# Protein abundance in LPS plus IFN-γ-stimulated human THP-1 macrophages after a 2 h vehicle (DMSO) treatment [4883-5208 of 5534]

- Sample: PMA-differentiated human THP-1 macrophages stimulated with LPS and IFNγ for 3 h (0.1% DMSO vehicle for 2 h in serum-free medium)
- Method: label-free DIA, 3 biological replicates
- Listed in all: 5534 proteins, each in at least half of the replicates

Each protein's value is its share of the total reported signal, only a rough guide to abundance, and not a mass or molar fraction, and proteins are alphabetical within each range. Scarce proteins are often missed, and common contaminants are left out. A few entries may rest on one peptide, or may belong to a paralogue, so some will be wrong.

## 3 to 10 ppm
- ABL1
- ACAD10
- ADCK1
- ANKRD13D
- ANKRD27
- ANKZF1
- ANXA3
- ARHGEF10
- ATAD2B
- ATP6V0A2
- BAZ2A
- BCAS3
- BRCA1
- CARNMT1
- CD244
- CHEK2
- CHM
- CIAO2B
- CIC
- CLIC6
- CLIP2
- CNST
- CRCP
- CTNNB1
- CTSG
- CYTH3
- DIPK2A
- DNMT3A
- DUS2
- ECD
- ELP4
- ENTR1
- EXD2
- FAM234A
- FAT1
- FCSK
- FEZ2
- FIGNL1
- FLVCR1
- GIMAP2
- GMEB2
- GRAMD2B
- HDAC6
- HERC1
- HPSE
- HYCC1
- IFNGR1
- IFT20
- IL15RA
- KIF14
- LARP1B
- LATS1
- LPCAT1
- LRRC14
- MADD
- MAP10
- MCRS1
- MDFIC
- MED9
- MGLL
- MICAL2
- MLXIPL
- MNAT1
- MTFP1
- MVB12A
- NDUFAF3
- NDUFV3
- NXN
- PDE4DIP
- PHF10
- PIAS1
- PMS2
- POGK
- PPFIBP2
- PPP1R3G
- RIC1
- RICTOR
- ROGDI
- RPAP2
- SCRN1
- SEMA7A
- SHPK
- SLC25A30
- SLC2A13
- SMAD5
- SMC6
- STK11
- SUPT7L
- TADA1
- TAF1
- TAF5L
- TARBP2
- TDP2
- TLN2
- TM7SF3
- TMEM260
- TMX4
- TNIK
- TOMM40L
- TRIM2
- TRIM26
- TRIM38
- TRPS1
- TTC7A
- UBE3B
- UNC13D
- USP28
- USP40
- WRN
- ZC3H12D
- ZKSCAN1
- ZNF267
- ZNF280D
- ZNF384
- ZNF687

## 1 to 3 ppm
- ABCA1
- ABCC3
- ABHD5
- ACTR8
- ADCY9
- ADNP2
- ADSS1
- AKNA
- AMBRA1
- AP4M1
- APOL1
- ARHGAP12
- ARL11
- AZU1
- BCL2L12
- BCL7A
- BIRC5
- BLM
- BLZF1
- BORCS6
- BRAP
- BRD1
- BTN2A1
- BUB1
- C14orf119
- C6orf47
- CACTIN
- CASP9
- CCRL2
- CD101
- CDAN1
- CDC37L1
- CENPE
- CENPX
- CEP350
- CEP85
- CHD3
- CLEC16A
- CLSPN
- COX16
- CTDSP1
- DGKA
- DHRS1
- DHX34
- DHX57
- DHX58
- DNASE1L1
- DTWD1
- EPB41
- ERCC4
- ERN1
- EVI5
- EXOC6
- EXOG
- FAM111B
- FAM120C
- FBXL18
- FBXO11
- FBXO6
- FBXW9
- FGD2
- FGGY
- FGR
- FHIP1B
- FMNL3
- FOXP1
- FYN
- GALNT6
- GOLGA8S
- GPATCH1
- GPCPD1
- GSTM4
- GTPBP2
- HECTD3
- HERC2
- HERPUD2
- HMGA2
- HMGXB4
- HPS4
- HRH1
- HSDL1
- IFT122
- IFT74
- IGSF6
- INO80
- ITPKB
- JAK1
- KAT5
- KBTBD11
- KCTD18
- KCTD5
- KDM1B
- KDM6B
- KIF3A
- KIN
- KLC2
- LIN52
- LONP2
- LRMDA
- MAP2K7
- MAP3K5
- MAPK12
- MARS2
- MAST3
- MASTL
- MED31
- METTL17
- METTL9
- MGME1
- MIB1
- MICU2
- MIEF1
- MKRN1
- MMS22L
- MPEG1
- MRM1
- MRTFA
- MTO1
- MUL1
- MUS81
- MVB12B
- MYLK
- NANP
- NEDD4
- NEK4
- NKAPD1
- NPRL2
- NRBP2
- NRDE2
- OBI1
- ODF2
- OGFOD2
- ORC1
- OSBPL2
- PACS2
- PIGN
- PLXNC1
- PM20D2
- POC5
- POLR3C
- PRDM2
- PRKCI
- PSEN2
- PUS7L
- RALGAPA2
- RECK
- RETREG2
- RFK
- RGS12
- RHOQ
- RIOX2
- RIPOR1
- RNF149
- RPS19BP1
- RRAS2
- RTP4
- SAMD1
- SAMD4B
- SARAF
- SCAP
- SCMH1
- SEPTIN5
- SERPINF1
- SFMBT2
- SIRT3
- SLC12A7
- SLC25A16
- SLC66A2
- SMARCD1
- SMYD5
- SOWAHD
- SPRYD7
- SRBD1
- STARD4
- SYNE1
- TAF6L
- TAF9
- TBC1D31
- TCEAL4
- TCP11L1
- TDRKH
- TEX30
- TFPT
- TIMM10B
- TIPIN
- TMEM59
- TRERF1
- TRIM14
- TSC1
- TSPYL1
- TTC5
- UBR3
- VWA5A
- WDR20
- WDR45
- WDR73
- XPO6
- YTHDC2
- ZC3H12A
- ZCCHC17
- ZCRB1
- ZFAND3
- ZFAND5
- ZFC3H1
- ZFYVE26
- ZNF124
- ZNF22
- ZNF574
- ZNF618
- ZWINT
- ZZEF1